# Membralin (CELE_Y59C2A.2) in Caenorhabditis elegans

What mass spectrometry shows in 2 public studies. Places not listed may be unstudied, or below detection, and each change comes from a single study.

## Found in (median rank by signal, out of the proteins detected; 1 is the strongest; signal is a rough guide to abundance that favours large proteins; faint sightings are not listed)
whole organism	#3500 of 5300 (1 study)

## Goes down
UV-B (60 mJ/cm2, 6 h) vs mock treatment, in whole L1 larvae of Caenorhabditis elegans (wild type N2): 3× (n=5)
UV-B (60 mJ/cm2, 6 h) vs mock treatment, in whole L1 larvae of Caenorhabditis elegans lin-52(n771) mutants: 15× (n=5)